Proteome of a fur deletion mutant versus wild-type Escherichia coli K-12 MG1655 under aerobic growth

Wild-type Escherichia coli K-12 MG1655 and a fur deletion mutant were grown in glucose MOPS minimal medium with sufficient iron under oxygen-containing gas, and whole-cell proteins were compared. Fur represses iron acquisition genes when iron is plentiful. It also represses the small RNA RyhB, which shuts down synthesis of dispensable iron-using proteins.

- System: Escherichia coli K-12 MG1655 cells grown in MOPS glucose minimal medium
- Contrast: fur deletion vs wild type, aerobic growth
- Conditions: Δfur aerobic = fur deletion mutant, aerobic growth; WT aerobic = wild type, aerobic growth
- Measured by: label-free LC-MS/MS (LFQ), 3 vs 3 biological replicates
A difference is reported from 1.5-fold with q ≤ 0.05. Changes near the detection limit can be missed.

Of 2548 proteins tested, 95 were higher and 117 lower in “Δfur aerobic” than in “WT aerobic”.

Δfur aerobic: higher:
- fes (Iron(III) enterobactin esterase) [P13039] [1700×, 3/3 agree, q=1e-06]
- fepA (Ferrienterobactin receptor) [P05825] [500×, 3/3 agree, q=7e-06]
- cirA (Colicin I receptor) [P17315] [270×, 3/3 agree, q=5e-05]
- nrdE (Ribonucleoside-diphosphate reductase) [A0A0H2VCA4] [230×, 3/3 agree, q=7e-06]
- fecR (Ferric citrate uptake sigma factor regulator FecR) [P23485] [220×, 3/3 agree, q=3e-05]
- ydiE (Uncharacterized protein YdiE) [P0ACX9] [130×, 3/3 agree, q=4e-05]
- yddB (TonB-dependent receptor plug domain-containing protein) [A0A0H2V8M0] [120×, 3/3 agree, q=3e-05]
- fecA (Fe(3+) dicitrate transport protein FecA) [P13036] [110×, 3/3 agree, q=0.002]
- entC (Isochorismate synthase EntC) [P0AEJ2] [82×, 3/3 agree, q=4e-07]
- fiu (Catecholate siderophore receptor Fiu) [P75780] [81×, 3/3 agree, q=4e-05]
- entH (Proofreading thioesterase EntH) [P0A8Y9] [80×, 3/3 agree, q=2e-05]
- entF (Enterobactin synthase component F) [A0A0H2V5R2] [65×, 3/3 agree, q=1e-07]
- entE (Enterobactin synthase component E) [A0A0H2V534] [61×, 3/3 agree, q=2e-07]
- entA (2,3-dihydro-2,3-dihydroxybenzoate dehydrogenase) [P15047] [55×, 3/3 agree, q=1e-07]
- nrdH (Glutaredoxin-like protein NrdH) [P0AC66] [50×, 3/3 agree, q=0.006]
- ybiX (PKHD-type hydroxylase YbiX) [P75779] [49×, 3/3 agree, q=3e-07]
- ybdZ (Enterobactin biosynthesis protein YbdZ) [P18393] [43×, 3/3 agree, q=0.0002]
- entB (Enterobactin synthase component B) [A0A0H2V551] [42×, 3/3 agree, q=1e-07]
- fepC (Ferric enterobactin transport ATP-binding protein FepC) [P23878] [36×, 3/3 agree, q=0.0002]
- sufE (Cysteine desulfuration protein SufE) [Q8FH55] [36×, 3/3 agree, q=5e-05]
- moaA (GTP 3',8-cyclase) [P65382] [21×, 3/3 agree, q=0.003]
- yncE (Uncharacterized protein YncE) [P76116] [16×, 3/3 agree, q=1e-07]
- fhuE (Hydroxamate siderophore receptor FhuE) [P16869] [15×, 3/3 agree, q=0.04]
- pqqL (Probable zinc protease pqqL) [A0A0H2V7F0] [14×, 3/3 agree, q=0.0007]
- fepB (Ferric enterobactin-binding periplasmic protein FepB) [P0AEL7] [13×, 3/3 agree, q=3e-05]
- tonB (Protein TonB) [P02929] [10×, 3/3 agree, q=3e-05]
- exbD (Biopolymer transport protein ExbD) [P0ABV3] [9.7×, 3/3 agree, q=0.0004]
- mqo (Probable malate:quinone oxidoreductase) [Q8FFQ5] [7.8×, 3/3 agree, q=1e-05]
- nrdF (Ribonucleoside-diphosphate reductase 2 subunit beta) [P37146] [6.9×, 3/3 agree, q=0.0004]
- sufS (Cysteine desulfurase) [P77444] [6.4×, 3/3 agree, q=4e-06]
- efeO (Iron uptake system component EfeO) [Q8FJ35] [5.5×, 3/3 agree, q=8e-06]
- efeB (Deferrochelatase) [Q8CW71] [5.2×, 3/3 agree, q=0.002]
- exbB (Biopolymer transport protein ExbB) [P0ABU7] [5.1×, 3/3 agree, q=0.002]
- sufD (Iron-sulfur cluster assembly protein SufD) [P77689] [5×, 3/3 agree, q=1e-05]
- sufB (Iron-sulfur cluster assembly protein SufB) [P77522] [4.9×, 3/3 agree, q=2e-05]
- sufC (Probable ATP-dependent transporter SufC) [P77499] [4.9×, 3/3 agree, q=4e-06]
- mlaC (Intermembrane phospholipid transport system binding protein MlaC) [P0ADV7] [4.6×, 3/3 agree, q=0.03]
- bioA (Adenosylmethionine-8-amino-7-oxononanoate aminotransferase) [P12995] [4×, 3/3 agree, q=0.0009]
- fhuA (Ferrichrome outer membrane transporter/phage receptor) [P06971] [4×, 3/3 agree, q=0.001]
- fhuC (Iron(3+)-hydroxamate import ATP-binding protein FhuC) [P07821] [3.9×, 3/3 agree, q=0.0004]
- moaD (Molybdopterin synthase sulfur carrier subunit) [P30748] [3.8×, 3/3 agree, q=0.0007]
- moaC (Cyclic pyranopterin monophosphate synthase) [P0A739] [3.7×, 3/3 agree, q=8e-05]
- zntA (P-type Zn(2+) transporter) [A0A0H2VBZ2] [3.5×, 3/3 agree, q=0.0001]
- moaE (Molybdopterin synthase catalytic subunit) [A0A0H2V5E8] [3.5×, 3/3 agree, q=0.0003]
- moaB (Molybdenum cofactor biosynthesis protein B) [P0AEZ9] [3.5×, 3/3 agree, q=0.0001]
- tauD (Alpha-ketoglutarate-dependent taurine dioxygenase) [P37610] [3.4×, 3/3 agree, q=0.03]
- yojI (ABC transporter ATP-binding/permease protein YojI) [P33941] [3.3×, 3/3 agree, q=0.001]
- feoB (Fe(2+) transporter FeoB) [P33650] [3×, 3/3 agree, q=0.0003]
- gpmA (2,3-bisphosphoglycerate-dependent phosphoglycerate mutase) [P62708] [3×, 3/3 agree, q=9e-05]
- spy (Periplasmic chaperone Spy) [A0A0H2V7R8] [2.8×, 3/3 agree, q=0.001]
- tsuA (Thiosulfate transporter TsuA) [P33015] [2.7×, 3/3 agree, q=0.001]
- idi (Isopentenyl-diphosphate Delta-isomerase) [Q46822] [2.5×, 3/3 agree, q=0.03]
- fimA (Type-1 fimbrial protein, A chain) [P04128] [2.4×, 3/3 agree, q=0.03]
- ybgI (GTP cyclohydrolase 1 type 2 homolog) [P0AFP7] [2.4×, 3/3 agree, q=0.0004]
- yjdN (Protein YjdN) [P16681] [2.4×, 3/3 agree, q=0.004]
- fecI (Ferric citrate uptake sigma factor FecI) [P23484] [2.3×, 3/3 agree, q=0.04]
- cpdA (3',5'-cyclic adenosine monophosphate phosphodiesterase CpdA) [P0AEW4] [2.3×, 3/3 agree, q=0.0007]
- mdtB (Multidrug resistance protein MdtB) [Q8FG04] [2.3×, 3/3 agree, q=0.02]
- fhuD (Iron(3+)-hydroxamate-binding protein FhuD) [P07822] [2.2×, 3/3 agree, q=0.05]
- cyoB (Cytochrome bo(3) ubiquinol oxidase subunit 1) [P0ABI9] [2.2×, 3/3 agree, q=0.01]
- ydhJ (Uncharacterized protein YdhJ) [P76185] [2.2×, 3/3 agree, q=0.05]
- rcnR (Transcriptional repressor RcnR) [P64531] [2.2×, 3/3 agree, q=0.008]
- lsrF (3-hydroxy-5-phosphonooxypentane-2,4-dione thiolase) [P76143] [2.2×, 3/3 agree, q=0.03]
- hchA (Protein/nucleic acid deglycase 1) [P31658] [2.1×, 3/3 agree, q=0.02]
- rmf (Ribosome modulation factor) [P0AFW2] [2.1×, 3/3 agree, q=0.03]
- ycaK (Uncharacterized NAD(P)H oxidoreductase YcaK) [P43340] [2.1×, 3/3 agree, q=0.01]
- mdtA (Multidrug resistance protein MdtA) [Q8CVX8] [2×, 3/3 agree, q=0.001]
- yedJ (Uncharacterized protein YedJ) [P46144] [1.9×, 3/3 agree, q=0.03]
- metB (Cystathionine gamma-synthase) [P00935] [1.9×, 3/3 agree, q=0.002]
- iscR (HTH-type transcriptional regulator IscR) [P0AGK9] [1.9×, 3/3 agree, q=0.03]
- treF (Cytoplasmic trehalase) [Q8FCI4] [1.9×, 3/3 agree, q=0.03]
- ybhB (UPF0098 protein YbhB) [P12994] [1.8×, 3/3 agree, q=0.02]
- sbp (Sulfate-binding protein) [A0A0H2VEH4] [1.8×, 3/3 agree, q=0.001]
- tauA (Taurine-binding periplasmic protein) [A0A0H2V5D9] [1.8×, 3/3 agree, q=0.02]
- fimC (Chaperone protein FimC) [P59590] [1.8×, 3/3 agree, q=0.03]
- fpr (Flavodoxin/ferredoxin--NADP reductase) [A0A0H2VCW2] [1.8×, 3/3 agree, q=0.02]
- tsuB (Putative sulfur carrier protein TsuB) [P33014] [1.8×, 3/3 agree, q=0.004]
- yebG (Uncharacterized protein YebG) [P0ACZ0] [1.7×, 3/3 agree, q=0.009]
- dinI (DNA damage-inducible protein I) [P0ABR2] [1.7×, 3/3 agree, q=0.02]
- yfcE (Phosphodiesterase YfcE) [P67096] [1.7×, 3/3 agree, q=0.01]
- folE (GTP cyclohydrolase 1) [P0A6T6] [1.7×, 3/3 agree, q=0.02]
- gdhA (NADP-specific glutamate dehydrogenase) [P00370] [1.6×, 3/3 agree, q=0.001]
- thiD (Hydroxymethylpyrimidine/phosphomethylpyrimidine kinase) [P76422] [1.6×, 3/3 agree, q=0.001]
- yccU (Uncharacterized protein YccU) [P75874] [1.6×, 3/3 agree, q=0.02]
- eptB (Kdo(2)-lipid A phosphoethanolamine 7''-transferase) [P37661] [1.6×, 3/3 agree, q=0.03]
- poxB (Pyruvate dehydrogenase [ubiquinone]) [P07003] [1.6×, 3/3 agree, q=0.004]
- ackA (Acetate kinase) [P0A6A4] [1.6×, 3/3 agree, q=0.01]
- psiF (Phosphate starvation-inducible protein PsiF) [P0AFM5] [1.6×, 3/3 agree, q=0.04]
- degP (Periplasmic serine endoprotease DegP) [P0C0V0] [1.6×, 3/3 agree, q=0.04]
- gcd (Glucose dehydrogenase) [A0A0H2V459] [1.6×, 3/3 agree, q=0.004]
- yhjJ (Protein YhjJ) [P37648] [1.6×, 3/3 agree, q=0.02]
- ahr (Aldehyde reductase Ahr) [P27250] [1.6×, 3/3 agree, q=0.03]
- yjbD (Uncharacterized protein YjbD) [P32685] [1.5×, 3/3 agree, q=0.03]
- gadB (Glutamate decarboxylase beta) [Q8FHG5] [1.5×, 3/3 agree, q=0.005]
- yqjI (Transcriptional regulator YqjI) [P64588] [1.5×, 3/3 agree, q=0.01]

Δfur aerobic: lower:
- fur (Ferric uptake regulation protein) [P0A9B0] [8500×, 3/3 agree, q=4e-06]
- sdhD (Succinate dehydrogenase hydrophobic membrane anchor subunit) [P0AC45] [97×, 2/2 agree, q=0.0002]
- prpB (2-methylisocitrate lyase) [P77541] [36×, 3/3 agree, q=0.01]
- narG (Respiratory nitrate reductase 1 alpha chain) [P09152] [23×, 3/3 agree, q=0.001]
- hypB (Hydrogenase maturation factor HypB) [P0AAN4] [21×, 3/3 agree, q=0.02]
- napA (Periplasmic nitrate reductase) [Q8CVW4] [15×, 3/3 agree, q=0.005]
- gcl (Glyoxylate carboligase) [P0AEP7] [11×, 3/3 agree, q=0.03]
- narH (nitrate reductase (quinone)) [A0A0H2V6X0] [11×, 2/2 agree, q=0.0009]
- fumA (Fumarate hydratase class I, aerobic) [P0AC34] [11×, 3/3 agree, q=8e-07]
- sdhB (Succinate dehydrogenase iron-sulfur subunit) [P07014] [8.2×, 3/3 agree, q=2e-05]
- sdhA (Succinate dehydrogenase flavoprotein subunit) [P0AC42] [7.4×, 3/3 agree, q=3e-05]
- ygiQ (UPF0313 protein YgiQ) [Q8FDK9] [7.2×, 3/3 agree, q=0.003]
- dppF (Dipeptide transport ATP-binding protein dppF) [A0A0H2VEJ7] [6.3×, 3/3 agree, q=7e-06]
- dppD (ABC-type dipeptide transporter) [A0A0H2VBW7] [6×, 3/3 agree, q=7e-06]
- puuC (NADP/NAD-dependent aldehyde dehydrogenase PuuC) [P23883] [5.9×, 3/3 agree, q=0.03]
- prpD (2-methylcitrate dehydratase) [A0A0H2V4Q7] [5.8×, 3/3 agree, q=0.01]
- puuA (Gamma-glutamylputrescine synthetase PuuA) [P78061] [5.6×, 3/3 agree, q=0.007]
- puuB (Gamma-glutamylputrescine oxidoreductase) [P37906] [5.5×, 3/3 agree, q=0.02]
- ydiJ (D-2-hydroxyglutarate dehydrogenase) [P77748] [5.5×, 3/3 agree, q=2e-06]
- nuoI (NADH-quinone oxidoreductase subunit I) [P0AFD7] [5.2×, 3/3 agree, q=0.0002]
- nuoG (NADH-quinone oxidoreductase subunit G) [P33602] [4.9×, 3/3 agree, q=4e-06]
- nuoC (NADH-quinone oxidoreductase subunit C/D) [P33599] [4.8×, 3/3 agree, q=4e-06]
- nuoB (NADH-quinone oxidoreductase subunit B) [P0AFC8] [4.7×, 3/3 agree, q=4e-05]
- dppB (Dipeptide transport system permease protein DppB) [P0AEF9] [4.6×, 2/2 agree, q=0.04]
- nuoA (NADH-quinone oxidoreductase subunit A) [P0AFC4] [4.5×, 3/3 agree, q=0.0006]
- frdA (Fumarate reductase flavoprotein subunit) [A0A0H2VDV7] [4.4×, 3/3 agree, q=6e-05]
- frdB (Fumarate reductase iron-sulfur subunit) [P0AC48] [4.4×, 3/3 agree, q=0.0003]
- puuD (Gamma-glutamyl-gamma-aminobutyrate hydrolase PuuD) [P76038] [4.3×, 3/3 agree, q=0.02]
- grcA (Autonomous glycyl radical cofactor) [Q8FF10] [4.2×, 3/3 agree, q=0.0003]
- nuoE (NADH-quinone oxidoreductase subunit E) [P0AFD2] [4.1×, 3/3 agree, q=5e-05]
- nuoF (NADH-quinone oxidoreductase subunit F) [A0A0H2V918] [3.9×, 3/3 agree, q=3e-06]
- iscS (Cysteine desulfurase IscS) [P0A6B8] [3.6×, 3/3 agree, q=0.0001]
- miaB (tRNA-2-methylthio-N(6)-dimethylallyladenosine synthase) [P0AEI2] [3.5×, 3/3 agree, q=7e-06]
- iscU (Iron-sulfur cluster assembly scaffold protein IscU) [P0ACD5] [3.4×, 3/3 agree, q=5e-05]
- pflA (Pyruvate formate-lyase 1-activating enzyme) [P0A9N5] [3.4×, 3/3 agree, q=2e-05]
- menI (1,4-dihydroxy-2-naphthoyl-CoA hydrolase) [P77781] [3.4×, 3/3 agree, q=0.0004]
- oppC (Oligopeptide transport system permease protein OppC) [A0A0H2V993] [3.3×, 3/3 agree, q=0.0006]
- acnB (Aconitate hydratase B) [P36683] [3.2×, 3/3 agree, q=1e-05]
- nikA (Nickel-binding periplasmic protein) [A0A0H2VBZ7] [3.2×, 3/3 agree, q=0.04]
- dps (DNA protection during starvation protein) [P0ABT2] [3.2×, 3/3 agree, q=9e-05]
- grxD (Glutaredoxin 4) [P0AC70] [3.1×, 3/3 agree, q=0.0001]
- ydcH (Uncharacterized protein YdcH) [P0ACW6] [3.1×, 3/3 agree, q=0.04]
- rfbD (dTDP-4-dehydrorhamnose reductase) [P37760] [3×, 3/3 agree, q=0.02]
- waaS (Lipopolysaccharide core biosynthesis protein WaaS) [P27126] [3×, 3/3 agree, q=0.01]
- ddpA (Probable D,D-dipeptide-binding periplasmic protein DdpA) [P76128] [3×, 3/3 agree, q=0.03]
- ycfS (Probable L,D-transpeptidase YcfS) [P75954] [3×, 3/3 agree, q=0.01]
- oppF (Oligopeptide transport ATP-binding protein oppF) [A0A0H2V854] [2.9×, 3/3 agree, q=0.0001]
- gltB (Glutamate synthase [NADPH] large chain) [P09831] [2.9×, 3/3 agree, q=4e-06]
- c4222 (Putative DNA processing protein) [A0A0H2VD74] [2.8×, 2/2 agree, q=0.02]
- hscA (Chaperone protein HscA) [Q8FF44] [2.8×, 3/3 agree, q=5e-05]
- oppD (Oligopeptide transport ATP-binding protein oppD) [A0A0H2V700] [2.7×, 3/3 agree, q=0.03]
- mrp (Iron-sulfur cluster carrier protein) [P0AF09] [2.7×, 3/3 agree, q=0.0009]
- fdx (2Fe-2S ferredoxin) [A0A0H2V9F9] [2.7×, 3/3 agree, q=0.008]
- loiP (Metalloprotease LoiP) [P25894] [2.7×, 3/3 agree, q=0.001]
- appY (HTH-type transcriptional regulator AppY) [P05052] [2.7×, 3/3 agree, q=0.03]
- bioB (Biotin synthase) [Q8FJQ3] [2.6×, 3/3 agree, q=0.0002]
- iscX (Protein IscX) [P0C0L9] [2.6×, 3/3 agree, q=0.005]
- cysE (Serine acetyltransferase) [P0A9D5] [2.6×, 3/3 agree, q=0.004]
- gltD (Glutamate synthase [NADPH] small chain) [P09832] [2.6×, 3/3 agree, q=1e-05]
- ydbK (Pyruvate-flavodoxin oxidoreductase) [A0A0H2V771] [2.5×, 3/3 agree, q=0.0001]
- msrB (Peptide methionine sulfoxide reductase MsrB) [P0A747] [2.5×, 3/3 agree, q=0.007]
- cysI (Sulfite reductase [NADPH] hemoprotein beta-component) [P17846] [2.4×, 3/3 agree, q=1e-05]
- hemN (Oxygen-independent coproporphyrinogen III oxidase) [P32131] [2.4×, 3/3 agree, q=0.0006]
- ubiT (Ubiquinone biosynthesis accessory factor UbiT) [P64600] [2.4×, 3/3 agree, q=0.02]
- ydfZ (Putative selenoprotein YdfZ) [P64464] [2.3×, 3/3 agree, q=0.005]
- mcrB (Type IV methyl-directed restriction enzyme EcoKMcrB subunit) [P15005] [2.3×, 3/3 agree, q=0.02]
- nagZ (Beta-hexosaminidase) [P75949] [2.3×, 3/3 agree, q=0.0002]
- pepE (Peptidase E) [Q8FB55] [2×, 3/3 agree, q=0.01]
- yieP (Uncharacterized HTH-type transcriptional regulator YieP) [P31475] [2×, 3/3 agree, q=0.01]
- hexR (HTH-type transcriptional regulator HexR) [P46118] [2×, 3/3 agree, q=0.007]
- c3655 (Antigen 43) [A0A0H2VAW5] [2×, 3/3 agree, q=0.002]
- pepB (Peptidase B) [P37095] [2×, 3/3 agree, q=0.0007]
- yacK (Multicopper oxidase CueO) [A0A0H2V447] [2×, 3/3 agree, q=0.01]
- metH (Methionine synthase) [A0A0H2VCW7] [2×, 3/3 agree, q=5e-05]
- rfbB (dTDP-glucose 4,6-dehydratase 1) [P37759] [1.9×, 3/3 agree, q=0.0002]
- mglB (D-galactose/methyl-galactoside binding periplasmic protein MglB) [P0AEE6] [1.9×, 3/3 agree, q=0.006]
- acnA (Aconitate hydratase A) [P25516] [1.9×, 3/3 agree, q=0.0002]
- rlmG (Ribosomal RNA large subunit methyltransferase G) [P42596] [1.9×, 3/3 agree, q=0.01]
- puuR (HTH-type transcriptional regulator PuuR) [P0A9U6] [1.9×, 3/3 agree, q=0.03]
- gatZ (D-tagatose-1,6-bisphosphate aldolase subunit GatZ) [P0C8J8] [1.9×, 3/3 agree, q=0.04]
- hypE (Carbamoyl dehydratase HypE) [P24193] [1.9×, 3/3 agree, q=0.02]
- rlhA (23S rRNA 5-hydroxycytidine C2501 synthase) [P76104] [1.9×, 3/3 agree, q=0.0008]
- erpA (Iron-sulfur cluster insertion protein ErpA) [P0ACC4] [1.9×, 3/3 agree, q=0.01]
- cysJ (Sulfite reductase [NADPH] flavoprotein alpha-component) [P38038] [1.9×, 3/3 agree, q=0.0002]
- dxs (1-deoxy-D-xylulose-5-phosphate synthase) [P77488] [1.9×, 3/3 agree, q=0.0005]
- katE (Catalase HPII) [P21179] [1.8×, 3/3 agree, q=0.001]
- tabA (Toxin-antitoxin biofilm protein TabA) [P0AF96] [1.8×, 3/3 agree, q=0.02]
- cpxP (Periplasmic protein CpxP) [P0AE86] [1.8×, 3/3 agree, q=0.04]
- dcuA (C4-dicarboxylate transporter DcuA) [P0ABN6] [1.8×, 3/3 agree, q=0.03]
- hsdM (Type I restriction enzyme EcoKI methylase subunit) [P08957] [1.8×, 3/3 agree, q=0.002]
- ynjE (Thiosulfate sulfurtransferase YnjE) [P78067] [1.8×, 3/3 agree, q=0.007]
- fumD (Fumarase D) [P0ACX6] [1.8×, 3/3 agree, q=0.02]
- yfiA (Ribosome-associated factor Y) [P0AD50] [1.7×, 3/3 agree, q=0.003]
- ppc (Phosphoenolpyruvate carboxylase) [Q8FB98] [1.7×, 3/3 agree, q=0.0001]
- iscA (Iron-binding protein IscA) [P0AAC9] [1.7×, 3/3 agree, q=0.005]
- sucA (2-oxoglutarate dehydrogenase E1 component) [P0AFG4] [1.7×, 3/3 agree, q=0.01]
- sucC (Succinate--CoA ligase [ADP-forming] subunit beta) [P0A837] [1.6×, 3/3 agree, q=0.005]
- sucB (Dihydrolipoyllysine-residue succinyltransferase component of 2-oxoglutarate dehydrogenase complex) [P0AFG6] [1.6×, 3/3 agree, q=0.02]
- rimO (Ribosomal protein uS12 methylthiotransferase RimO) [Q8FJK5] [1.6×, 3/3 agree, q=0.0007]
- lipA (Lipoyl synthase) [P60717] [1.6×, 3/3 agree, q=0.003]
- acs (Acetyl-coenzyme A synthetase) [P27550] [1.6×, 3/3 agree, q=0.02]
- sseB (Protein SseB) [P0AFZ1] [1.6×, 3/3 agree, q=0.02]
- bfr (Bacterioferritin) [P0ABD4] [1.6×, 3/3 agree, q=0.04]
- gatA (PTS system galactitol-specific EIIA component) [P69828] [1.6×, 3/3 agree, q=0.005]
- sucD (Succinate--CoA ligase [ADP-forming] subunit alpha) [P0AGF0] [1.6×, 3/3 agree, q=0.04]
- alsB (D-allose-binding periplasmic protein) [P39265] [1.6×, 3/3 agree, q=0.03]
- yebF (Protein YebF) [Q8CVZ5] [1.6×, 3/3 agree, q=0.03]
- yjdJ (Uncharacterized protein) [A0A0H2VD77] [1.6×, 3/3 agree, q=0.04]
- cobB (NAD-dependent protein deacylase) [Q8FIM4] [1.6×, 3/3 agree, q=0.005]
- ubiE (Ubiquinone/menaquinone biosynthesis C-methyltransferase UbiE) [P0A887] [1.6×, 3/3 agree, q=0.005]
- gcvH (Glycine cleavage system H protein) [P0A6T9] [1.6×, 3/3 agree, q=0.01]
- emrA (Multidrug export protein EmrA) [P27303] [1.6×, 3/3 agree, q=0.006]
- ycfP (UPF0227 protein YcfP) [P0A8E2] [1.5×, 3/3 agree, q=0.04]
- hsdR (Type I restriction enzyme EcoKI endonuclease subunit) [P08956] [1.5×, 3/3 agree, q=0.02]
- ybjX (Virulence protein) [A0A0H2V5S6] [1.5×, 3/3 agree, q=0.02]
- leuD (3-isopropylmalate dehydratase small subunit) [Q8FL79] [1.5×, 3/3 agree, q=0.003]
- wecC (UDP-N-acetyl-D-mannosamine dehydrogenase) [P27829] [1.5×, 3/3 agree, q=0.008]

Fur itself falls by several thousand-fold, confirming the deletion. Siderophore and iron-transport proteins rise, along with SufE and the NrdH–NrdE manganese ribonucleotide reductase system. Iron–sulfur respiratory complexes fall, including succinate dehydrogenase SdhABD, NADH dehydrogenase Nuo subunits, fumarate reductase and fumarase A, a pattern typical of RyhB-mediated iron sparing.